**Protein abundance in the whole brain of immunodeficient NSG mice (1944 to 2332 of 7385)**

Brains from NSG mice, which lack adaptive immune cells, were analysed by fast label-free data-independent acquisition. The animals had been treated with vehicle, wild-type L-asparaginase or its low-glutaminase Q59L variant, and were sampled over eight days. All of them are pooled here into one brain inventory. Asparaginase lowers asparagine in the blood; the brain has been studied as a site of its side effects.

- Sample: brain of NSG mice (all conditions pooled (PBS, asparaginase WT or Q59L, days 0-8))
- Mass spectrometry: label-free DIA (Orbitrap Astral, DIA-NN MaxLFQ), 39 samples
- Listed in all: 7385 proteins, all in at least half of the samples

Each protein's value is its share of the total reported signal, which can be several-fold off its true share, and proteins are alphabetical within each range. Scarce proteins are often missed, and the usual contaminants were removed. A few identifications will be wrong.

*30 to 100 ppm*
- Aarsd1
- Abcd3
- Abhd16a
- Abhd6
- Acads
- Acadsb
- Ache
- Acot11
- Actr10
- Adam10
- Adgrg4
- Adh5
- Adprs
- Adrm1
- Agap1
- Ago1
- Ago2
- Agrn
- Ahnak
- Ak5
- Akr1e2
- Aldh18a1
- Anln
- Anp32b
- Anp32e
- Anxa11
- Ap3s2
- Apba1
- Aplp1
- Aprt
- Arfgef2
- Arfip2
- Arhgap44
- Arhgap5
- Arl2
- Asl
- Atcay
- Atg7
- Atl2
- Atp5if1
- Atp6ap2
- Atpaf1
- Bcl2l1
- Bcl2l13
- Bola1
- Brsk2
- Bub3
- C2cd5
- Ca8
- Cacna2d2
- Cacnb1
- Cacnb4
- Cad
- Camk4
- Camkk2
- Camsap3
- Cars1
- Cbr4
- Ccdc124
- Ccdc177
- Ccdc6
- Ccny
- Cd47
- Cds1
- Ces1c
- Chmp2b
- Chmp3
- Chordc1
- Ciapin1
- Clic1
- Clvs1
- Cnot1
- Cnpy2
- Coasy
- Copz1
- Coq7
- Coro7
- Cpe
- Cpne4
- Cpt1a
- Csnk1a1
- Csnk1d
- Csnk1e
- Ctnna1
- Ctnnd1
- Ctps1
- Cttnbp2
- Cul1
- Cyb5r1
- Cyld
- Cyp2d22
- Cystm1
- Czib
- D2hgdh
- Daam1
- Dad1
- Dcakd
- Ddi2
- Dek
- Dennd10
- Denr
- Dgkq
- Dgkz
- Dlg3
- Dlgap4
- Dnajb1
- Dnajb11
- Dst
- Dusp3
- Efr3b
- Ehd4
- Eif3g
- Eif3h
- Eif3m
- Elac1
- Elavl3
- Elmod1
- Emc1
- Emc4
- Emd
- Eml1
- Enah
- Epb41
- Epha4
- Ephx1
- Epm2aip1
- Eppk1
- Eps15
- Eps8
- Ergic1
- Exoc3
- Exoc4
- F3
- Fahd1
- FAM120A
- Fam162a
- Fdps
- Fdxr
- Fermt2
- Fmr1
- Fnbp1l
- Folh1
- Frem2
- Fsd1
- Fundc2
- Fv4
- Gaa
- Gabarapl2
- Gabrb3
- Galk1
- Gapvd1
- Gart
- Gbe1
- Gclm
- Gdap1
- Gfus
- Glg1
- Gng12
- Gnpat
- Gpr37
- Grin2b
- Grm5
- Gtpbp1
- Hars2
- Hcn2
- Hdac6
- Heg1
- Hexim1
- Hid1
- Hint3
- Hmga1
- Hmgcs1
- Hook3
- Hscb
- Ilk
- Inpp5a
- Iqsec3
- Itfg1
- Itih3
- Itm2c
- Katnb1
- Kcna3
- Kcnma1
- Kctd16
- Kif14
- Ktn1
- Kyat3
- Lactb
- Lamc1
- Lars2
- Limch1
- Lman2l
- Lrrc4b
- Mapk9
- Mars1
- Mccc2
- Mdp1
- Mesd
- Mogs
- Mon2
- Mov10
- Mpp3
- Mrrf
- Mrtfb
- Mtap
- Mtatp6
- Mtnd5
- Mtor
- Mtx3
- Myh14
- Nae1
- Nck2
- Ncln
- Ndufaf3
- Ndufb1
- Nfib
- Nipsnap3b
- Nit2
- Nomo1
- Nop58
- Npy
- Nrbp2
- Nsdhl
- Nt5c3a
- Ntrk2
- Nudcd3
- Nudt21
- Numb
- Ociad1
- Opa3
- Oplah
- Osbpl1a
- Pabpn1
- Paip1
- Pak3
- Pank4
- Pbdc1
- Pcdhga11
- Pdcd10
- Pde2a
- Pdlim1
- Pdlim5
- Pdp1
- Pdpk1
- Pepd
- Pfdn5
- Pkia
- Pkp4
- Plcb4
- Plcd1
- Plcl2
- Plxnb1
- Pmm1
- Pmm2
- Pmpca
- Pnma8b
- Pnpla8
- Ppih
- Ppil1
- Ppp1r12a
- Ppp2r5a
- Ppp2r5e
- Ppt1
- Prkar1b
- Prkca
- Prkcd
- Prrc2a
- Prrt1
- Psd3
- Psmd4
- Psmd8
- Psmf1
- Ptgr3
- Ptk2
- Pycr2
- Pycr3
- QNG1
- Rab22a
- Rab27b
- Rabep1
- Rabl6
- Ralbp1
- Ralgapb
- Rap1gap2
- Rap2b
- Rapgef4
- Raph1
- Rars1
- Rbbp7
- Rcn2
- Rdh11
- Rdh14
- Relch
- Rexo2
- Rpl32
- Rps11
- Rps17
- Rsu1
- Rwdd1
- S100a16
- Safb
- Sap30bp
- Sart3
- Sbds
- Scly
- Sec24c
- Setd3
- Sez6l2
- Sf3a1
- Sf3b1
- Sgsm1
- Sh3kbp1
- Shank1
- Shisa7
- Shroom2
- Slc20a2
- Slc23a2
- Slc25a10
- Slc25a23
- Slc25a51
- Slc27a4
- Slc30a9
- Slc33a1
- Slc38a3
- Smap2
- Smarcc2
- Smcr8
- Snap29
- Snrpa1
- Snrpg
- Snta1
- Sord
- Sort1
- Spag9
- Spry2
- Spryd4
- Sptbn4
- Srgap3
- Srrm2
- Ssr1
- Ssr4
- Stat5a
- Strn
- Strn4
- Stxbp3
- Stxbp5l
- Sumo1
- Syne1
- Tac1
- Tars3
- Tcerg1
- Tial1
- Tjp1
- Tjp2
- Tm9sf2
- Tm9sf4
- Tmed10
- Tmem67
- Tmod1
- Tmx3
- Tnik
- Tnpo1
- Tnpo2
- Tom1
- Tomm40l
- Trappc2l
- Trnt1
- Tshz1
- Tsnax
- Ttc7b
- Ttyh3
- Txndc5
- Txndc9
- Ubr4
- Ubxn6
- Uchl5
- Ufc1
- Umps
- Uqcc3
- Usp15
- Vac14
- Vps13a
- Vps50
- Vps51
- Vwa5a
- Vwa8
- Wasf3
- Wdr44
- Zfyve19